## TFB3 – RNA polymerase II transcription factor B subunit 3, Saccharomyces cerevisiae

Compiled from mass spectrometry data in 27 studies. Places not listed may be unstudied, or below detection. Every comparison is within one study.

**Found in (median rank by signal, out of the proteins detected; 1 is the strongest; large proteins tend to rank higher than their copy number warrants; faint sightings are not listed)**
* cultured cells [no. 2100 of 3800 (26 studies, middle half 1800 to 2500)]

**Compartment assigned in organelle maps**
* nucleus [yeast cells]

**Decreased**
* chromatin fraction of alpha-factor G1-arrested Saccharomyces cerevisiae cells; Zeocin vs untreated, in wild-type cells: 2.3x (n=3)